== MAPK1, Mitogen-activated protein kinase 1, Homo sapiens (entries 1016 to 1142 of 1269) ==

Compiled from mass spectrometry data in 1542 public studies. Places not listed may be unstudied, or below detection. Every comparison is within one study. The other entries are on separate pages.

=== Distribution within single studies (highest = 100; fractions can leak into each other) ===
- TT cells 100, COR-L24 cells 88, KYSE-270 cells 43, SU.86.86 cells 39
- foreskin fibroblasts 100, embryonic stem cells 40, 2102Ep cells 35
- PNT2 cells membranes 100, SK-BR-3 cells membranes 75, Caco-2 cells membranes 16
- HUVEC 100, iPSC-derived endothelial cells 76, induced pluripotent stem cells 26
- U2OS cells 100, RPE1 cells 72, HCT116 cells 58, HEK293T cells 57
- SNU-182 cells 100, Huh7 cells 41, HepG2 cells 22, SNU-387 cells 19, down to PH5CH hepatocytes 8
- K562 cells 100, A431 cells 77, NCI-H1975 cells 58, LPS141 cells 57, down to MCF7 cells 28
- AsPC-1 cells 100, HPAC cells 98, SW1990 cells 98, MIA PaCa-2 cells 89, down to Panc 10.05 cells 38
- SNU-182 cells 100, Huh7 cells 41, HepG2 cells 22, SNU-387 cells 19, down to PH5CM-LTb1 cells 7
- pancreatic stellate cells 100, PANC-1 and stellate cell co-culture 58, PANC-1 cells 48
- CaOV3 cells 100, SK-OV-3 cells 97, KURAMOCHI cells 73, IGROV1 cells 66, down to OVSAHO cells 36
- K562 cells 100, NOMO-1 cells 30, MOLM-16 cells 30

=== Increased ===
- 22Rv1 prostate cancer cells vs benign RWPE-1 cells, both in MEM, in human 22Rv1 prostate cancer cells vs human RWPE-1 benign prostate epithelial cells: 1.7-fold (n=3)
- SARS-CoV-2 infection (24 h) vs mock, in human Calu-3 cells: 2.1-fold (n=3)
- day 43 vs day 0 of differentiation, in human cerebral organoids derived from stem cells: 1.5-fold (n=4)
- day 70 vs day 0 of differentiation, in human cerebral organoids derived from stem cells: 2-fold (n=4)
- day 120 vs day 0 of differentiation, in human cerebral organoids derived from stem cells: 2.5-fold (n=4)
- subarachnoid hemorrhage vs control, in cerebrospinal fluid from human patients: 3-fold (n=4)
- cortical organoids (IDMA medium) vs undifferentiated iPSCs, in 10-week cortical organoids differentiated from human induced pluripotent stem cells vs human induced pluripotent stem cells (UCLiOO017-A-1 line): 4.4-fold (n=3)
- cortical organoids (BrainPhys medium) vs undifferentiated iPSCs, in 10-week cortical organoids differentiated from human induced pluripotent stem cells vs human induced pluripotent stem cells (UCLiOO017-A-1 line): 2.8-fold (n=3)
- 90 days of differentiation vs undifferentiated stem cells, in human neocortex-derived neuroepithelial stem cell cultures: 1.7-fold (n=3)
- 120 days of differentiation vs undifferentiated stem cells, in human neocortex-derived neuroepithelial stem cell cultures: 2.1-fold (n=2)
- Q-VD-OPh vs DMSO vehicle, in normal human epidermal keratinocytes cultured from neonatal foreskin: 6.8-fold (n=3)
- MG132 vs DMSO in cysteine-free medium, in human HEK293T cells: 1.8-fold (n=4)
- day 12 of hepatogenic differentiation vs day 0 undifferentiated, in human induced pluripotent stem cells undergoing hepatogenic differentiation: 2-fold (n=4)
- day 12 of HC3X differentiation vs day 0 undifferentiated, in human induced pluripotent stem cells undergoing hepatogenic differentiation: 4.6-fold (n=4)
- day 20 of HC3X differentiation vs day 0 undifferentiated, in human induced pluripotent stem cells undergoing hepatogenic differentiation: 4.8-fold (n=4)
- ionizing radiation-induced senescence vs proliferating cells, in human hTERT RPE-1 retinal pigment epithelial cells: 1.5-fold (n=4)
- replicative senescent vs proliferative, in NP-40-insoluble fraction of human IMR90 lung fibroblasts: 1.6-fold (n=4)
- replicative senescent vs proliferative, both ATP-supplemented, in NP-40-insoluble fraction of human IMR90 lung fibroblasts: 1.5-fold (n=4)
- induced hepatocytes vs iPSCs, both control, in induced hepatocytes differentiated from human iPSCs in culture vs human induced pluripotent stem cells: 2.3-fold (n=5)
- Ngn2-induced neurons (18 days) vs hiPSCs, in human hiPSC-derived Ngn2-induced neurons vs human hiPSCs: 1.6-fold (n=2)
- day 1 vs day 0 of neuronal differentiation, in H9 human embryonic stem cells differentiating into induced neurons by NGN2 induction: 1.4-fold (n=2)
- day 2 vs day 0 of neuronal differentiation, in H9 human embryonic stem cells differentiating into induced neurons by NGN2 induction: 1.6-fold (n=2)
- day 4 vs day 0 of neuronal differentiation, in H9 human embryonic stem cells differentiating into induced neurons by NGN2 induction: 1.5-fold (n=2)
- day 6 vs day 0 of neuronal differentiation, in H9 human embryonic stem cells differentiating into induced neurons by NGN2 induction: 1.6-fold (n=2); this study has 3 more such comparisons
- 9 days of differentiation vs undifferentiated iPSCs, in human iPSC-derived NGN2-induced glial-free excitatory neurons (igNeurons) differentiated from iPSCs: 1.6-fold (n=3)
- day 7 of neuronal induction vs undifferentiated iPSCs, in human iPSC-derived cells carrying doxycycline-inducible NGN2, cultured feeder-free: 1.5-fold (n=3)
- day 14 of neuronal induction vs undifferentiated iPSCs, in human iPSC-derived cells carrying doxycycline-inducible NGN2, cultured feeder-free: 1.7-fold (n=3)
- day 60 vs day 5 of maturation, wild type, in human iPSC-derived cardiomyocytes: 3.6-fold (n=3)
- day 60 vs day 5 of maturation, cTnC D65A mutant, in human iPSC-derived cardiomyocytes: 5.5-fold (n=3)
- iPSC-derived endothelial cells (day 21) vs undifferentiated iPSCs, in human iPSC-derived endothelial cells vs human induced pluripotent stem cells: 2.8-fold (n=3)
- day 17 of differentiation vs day 0, in human induced pluripotent stem cells differentiated into keratinocytes in culture: 2.2-fold (n=5)
- day 10 of neuronal differentiation vs undifferentiated iPSCs, in human KOLF2.1J iPSCs differentiated into neurons in culture: 1.8-fold (n=5)
- day 14 of neuronal differentiation vs undifferentiated iPSCs, in human KOLF2.1J iPSCs differentiated into neurons in culture: 1.9-fold (n=5)
- day 21 of neuronal differentiation vs undifferentiated iPSCs, in human KOLF2.1J iPSCs differentiated into neurons in culture: 2.1-fold (n=5)
- day 28 of neuronal differentiation vs undifferentiated iPSCs, in human KOLF2.1J iPSCs differentiated into neurons in culture: 2.2-fold (n=5)
- day 21 of differentiation vs day 0 iPSCs, in human Ff-I01 iPSCs differentiated into hepatocyte-like cells in 2D culture: 2.5-fold (n=3)
- hepatocellular carcinoma tumor vs adjacent non-tumor tissue, in liver tissue from patients with hepatocellular carcinoma: 1.9-fold (n=124)
- hepatocellular carcinoma tumor vs matched adjacent non-tumor tissue, in liver tissue of hepatocellular carcinoma patients: 1.8-fold (n=8)
- lymphocyte-rich hepatocellular carcinoma vs adjacent normal tissue, in formalin-fixed paraffin-embedded liver tissue from patients with hepatocellular carcinoma: 2.4-fold (n=13)
- severe alcohol-related hepatitis vs healthy liver, in RIPA-soluble protein fraction of human liver tissue: 2.2-fold (n=11)
- alcohol-related cirrhosis vs healthy liver, in RIPA-soluble protein fraction of human liver tissue: 2-fold (n=11)
- LNCaP prostate cancer cells vs benign RWPE-1 cells, both in MEM, in human LNCaP prostate cancer cells vs human RWPE-1 benign prostate epithelial cells: 2.2-fold (n=3)
- neural progenitor cells vs pluripotent stem cells, in neural progenitor cells differentiated from human induced pluripotent stem cells vs human induced pluripotent stem cells: 2.4-fold (n=6)
- day 21 neural stem cells vs day 0 iPSCs, in 3D neural stem cell spheroids derived from human SBAD2 iPSCs by neural induction vs human SBAD2 induced pluripotent stem cells: 2.6-fold (n=5)
- PC3 prostate cancer cells vs benign RWPE-1 cells, both in MEM, in human PC3 prostate cancer cells vs human RWPE-1 benign prostate epithelial cells: 1.7-fold (n=3)
- day 3 vs day 0 of neuronal induction, 2D culture, in human ReNcell neural stem cells differentiated into neurons: 1.4-fold (n=2)
- day 8 vs day 0 of neuronal induction, 2D culture, in human ReNcell neural stem cells differentiated into neurons: 2-fold (n=2)
- day 18 vs day 0 of neuronal induction, 2D culture, in human ReNcell neural stem cells differentiated into neurons: 2.1-fold (n=2)
- day 3 vs day 0 of neuronal induction, 3D culture, in human ReNcell neural stem cells differentiated into neurons: 1.4-fold (n=2); this study has 2 more such comparisons
- KSR1 knockout vs parental, in human SK-MEL-239 BRAF V600E melanoma cells: 1.5-fold (n=3)
- 8 days vs 0 min of differentiation, in human pluripotent stem cells differentiating into cerebral organoids: 1.4-fold (n=4)
- MZ1-resistant vs parental, in human SUM159 breast cancer cells: 1.6-fold (n=4)
- early-onset Alzheimer's disease vs age-matched cognitively unimpaired younger controls, in post-mortem middle temporal lobe grey matter from human donors: 1.7-fold (n=11)
- PMA-differentiated M0 macrophages vs undifferentiated THP-1 monocytes, in PMA-differentiated human THP-1 macrophages vs human THP-1 cells: 1.6-fold (n=3)

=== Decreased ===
- 3D culture vs 2D adherent culture, control shGFP cells, in human A673 Ewing sarcoma cells: 1.3-fold (n=3)
- term vs second trimester gestation, in extracellular vesicles isolated from human amniotic fluid: 1.6-fold (n=6)
- SARS-CoV-2 infection vs mock, in primary human brain astrocytes cultured from healthy cortical tissue: 1.5-fold (n=3)
- HIV-1 and SARS-CoV-2 co-infection vs mock, in primary human brain astrocytes cultured from healthy cortical tissue: 2-fold (n=3)
- EBV infection (4 days) vs uninfected, in primary B cells isolated from human peripheral blood and cultured: 1.5-fold (n=3)
- EBV infection (7 days) vs uninfected, in primary B cells isolated from human peripheral blood and cultured: 1.7-fold (n=3)
- EBV infection (14 days) vs uninfected, in primary B cells isolated from human peripheral blood and cultured: 1.8-fold (n=3)
- EBV infection (28 days) vs uninfected, in primary B cells isolated from human peripheral blood and cultured: 1.8-fold (n=3)
- adipogenic differentiation (14 days) vs undifferentiated, in human bone marrow-derived mesenchymal stromal cells expanded in culture: 2.1-fold (n=5)
- 3D bioreactor vs 2D plate culture, supermeres, in conditioned medium of human DiFi colorectal cancer cells: quantified only in Supermere 2D (n=3)
- cPDS vs untreated, in human HEK293T cells: 1.5-fold (n=5)
- HNF4A DNA-binding domain deletion vs wild type, at day 9, in hepatic progenitor cells (day 9 of differentiation) derived from human embryonic stem cells: 1.9-fold (n=4)
- serum-free substitute vs fetal bovine serum at seeding, 3 weeks culture, in 3D spheroids of primary human hepatocytes: 1.5-fold (n=4)
- HCMV infection (72 h) vs mock, in wild-type cells, in human HFF-1 foreskin fibroblasts: 1.6-fold (n=4)
- MG132 (from 2 h after infection) vs no MG132, in vaccinia virus infection at 12 h, in human HFFF-TERT fibroblasts: 1.3-fold (n=3)
- 50 µM mitragynine (24 h) vs DMSO vehicle, in human HT-29 colorectal adenocarcinoma cells: 1.7-fold (n=5)
- iPSC 201B7 vs parental dermal fibroblasts, in human induced pluripotent stem cells 201B7 vs human dermal fibroblasts HDF1388 in culture: 2.8-fold (n=3)
- aneurysm tissue without thrombus vs control aorta, in infrarenal abdominal aorta tissue from human adults: 2.4-fold (n=5)
- day 7 of differentiation vs day 0 iPSCs, in human Ff-I01 iPSCs differentiated into hepatocyte-like cells in 2D culture: 2.1-fold (n=3)
- day 9 of differentiation vs day 0 iPSCs, in human Ff-I01 iPSCs differentiated into hepatocyte-like cells in 2D culture: 1.6-fold (n=3)
- day 11 of differentiation vs day 0 iPSCs, in human Ff-I01 iPSCs differentiated into hepatocyte-like cells in 2D culture: 1.4-fold (n=3)
- chronic BRAF-inhibitor resistant vs parental, both DMSO-treated, in human K029A melanoma cells: 1.8-fold (n=3)
- fibrotic honeycomb airways vs non-fibrotic control airways, in airway cells laser-microdissected from human lung tissue sections: 1.6-fold (n=6)
- CAF-induced MDSC vs immature dendritic cells, in monocyte-derived myeloid cells from healthy human blood donors: 1.6-fold (n=3)
- 500 nM brequinar (7 days) vs DMSO, in human PaTu-8902 pancreatic cancer cells: 1.4-fold (n=3)
- retinoic acid in 10% FBS for 6 days vs undifferentiated, in human SH-SY5Y neuroblastoma cells: 1.6-fold (n=3)
- retinoic acid then retinoic acid plus TPA in 10% FBS for 6 days vs undifferentiated, in human SH-SY5Y neuroblastoma cells: 1.8-fold (n=3)
- retinoic acid then retinoic acid plus TPA in 3% FBS for 6 days vs undifferentiated, in human SH-SY5Y neuroblastoma cells: 1.6-fold (n=3)
- chronic vs acute stimulation at day 6, in in vitro stimulated primary human T cells: 1.6-fold (n=3)
- chronic vs acute stimulation at day 8, in in vitro stimulated primary human T cells: 1.9-fold (n=3)

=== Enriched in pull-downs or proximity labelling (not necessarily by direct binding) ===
- FLAG-AK2 pull-down vs empty vector pull-down, both SDA crosslinked in cells, in anti-FLAG pull-downs from human 293 cells transfected with FLAG-AK2 vs anti-FLAG pull-downs from human 293 cells transfected with empty vector: 2.4-fold (n=3)
- FLAG-RSK3 pull-down vs empty FLAG vector pull-down, in anti-FLAG pull-downs from human 293GP cells: 32-fold (n=3)
- GST-Spike tail (1237-1273) pull-down vs GST alone, in glutathione-Sepharose pull-downs from human 293T cell lysate: 16-fold (n=3)
- FLAG-PLIN5 pull-down vs FLAG-β-Gal pull-down, in anti-FLAG pull-downs from human AC16 cardiomyocytes: quantified only in PLIN5 wt IP (n=3)
- FLAG-PLIN5(Δ461-463) pull-down vs FLAG-β-Gal pull-down, in anti-FLAG pull-downs from human AC16 cardiomyocytes: quantified only in PLIN5 Δ461-463 IP (n=3)
- IQGAP3 promoter region 1 DNA pull-down vs control pull-down, in biotinylated DNA pull-downs from nuclear extracts of human glioblastoma stem cells: 10-fold (n=2)
- IQGAP3 promoter region 2 DNA pull-down vs control pull-down, in biotinylated DNA pull-downs from nuclear extracts of human glioblastoma stem cells: 11-fold (n=2)
- FLAG-MAPK1 pull-down vs empty vector pull-down, in anti-FLAG pull-downs from human HCT116 colon cancer cells: 28-fold (n=6)
- RPN11-tag pull-down vs untagged wild-type control, both crosslinked, in streptavidin pull-downs from human HCT116 cells: 3.1-fold (n=2)
- eGFP-FAN1 pull-down vs parental cells without GFP-FAN1, in GFP-Trap pull-downs from nuclear-enriched extracts of human HEK293 Flp-In T-REx cells: 3.4-fold (n=4)
- K57A-Rlig1 pull-down vs bead control, menadione-treated cells, in pull-downs with recombinant K57A-Rlig1 from lysates of human HEK293 Rlig1-knockout cells vs pull-downs with beads alone from lysates of human HEK293 Rlig1-knockout cells: 2.6-fold (n=3)
- Halo-SAP25 1-200 pull-down vs Halo alone, in Halo-tag affinity purifications from transiently transfected human 293T cells: quantified only in SAP25 1-200 (n=2)
- FLAG-SCRIB pull-down vs control pull-down, in anti-FLAG pull-downs from human HEK293T cells: 230-fold (n=9)
- XO44 probe pull-down vs no-probe control, in XO44 probe pull-downs from human HEK293T cells: 3.8-fold (n=2)
- XO44 probe vs no probe, in XO44 kinase-probe pull-downs from human HEK293T cells: 6.9-fold (n=2)
- FLAG-YARS1 pull-down vs FLAG tag alone, in anti-FLAG pull-downs from human HEK293T cells transfected with FLAG-tagged YARS1 vs anti-FLAG pull-downs from human HEK293T cells transfected with FLAG tag only: quantified only in FLAG-YARS1 (n=3)
- HA-NS1 (F103/M106, G184) pull-down vs untransfected control, in anti-HA pull-downs from human HEK293T cells: 16-fold (n=4)
- full-length HA-NS1 (PR8, S103/I106, G184) pull-down vs untransfected control, in anti-HA pull-downs from human HEK293T cells: 4.2-fold (n=4)
- EGFP-SEPT6 with RID-CA pull-down vs empty vector control, in anti-EGFP pull-downs from human HEK293T cells: 3.6-fold (n=3)
- FLAG-USP19 pull-down vs FLAG-MXRA8 pull-down, in anti-FLAG pull-downs from human HEK293T cells: 2.3-fold (n=4)
- Flag-p62 pull-down vs empty vector pull-down, in anti-Flag pull-downs from human HEK293T cells: quantified only in Flag-p62 (n=3)
- AKAP2 pull-down vs empty vector pull-down, in Strep-Tactin pull-downs from human HEK293T cells: 2.5-fold (n=3)
- p53 pull-down vs IgG control, in starvation medium, in anti-p53 (DO1) RIME pull-downs from nuclei of human HepG2 cells: quantified only in p53 starvation (n=3)
- FLAG-MAPK1 pull-down vs empty vector pull-down, in anti-FLAG pull-downs from human HKE3 colon cancer cells: 14-fold (n=6)
- WEL028 (1 µM, 48 h) probe pull-down vs DMSO vehicle, FES S700C knock-in, in WEL028 probe streptavidin pull-downs from human HL-60 cells differentiated towards macrophages with PMA (16 nM, 48 h): quantified only in S700C WEL028 (n=3)
- WEL028 (100 nM, 1 h) probe pull-down vs DMSO vehicle, wild-type FES, in WEL028 probe streptavidin pull-downs from human HL-60 cells differentiated into neutrophil-like cells: 5.5-fold (n=4)
- WEL028 (100 nM, 1 h) probe pull-down vs DMSO vehicle, FES S700C knock-in, in WEL028 probe streptavidin pull-downs from human HL-60 cells differentiated into neutrophil-like cells: 9.2-fold (n=4)
- His-VHHp62 pull-down vs beads without VHHp62, in anti-His magnetic bead pull-downs from lysates of human Huh7 cells: 2.1-fold (n=3)
- probe XO44 (2 µM, 1 h) vs DMSO, in probe-labelled proteins enriched by NeutrAvidin pull-down from human Jurkat cells: 5-fold (n=3)
- ARNTL pull-down vs IgG, cells in FBS, in RIME pull-downs from human LNCaP prostate cancer cells: 2.4-fold (n=4)
- TLR7 probe vs IgG control, in streptavidin pull-downs of cell-surface proximity-labelled human MEL562 melanoma cells: 5.5-fold (n=3)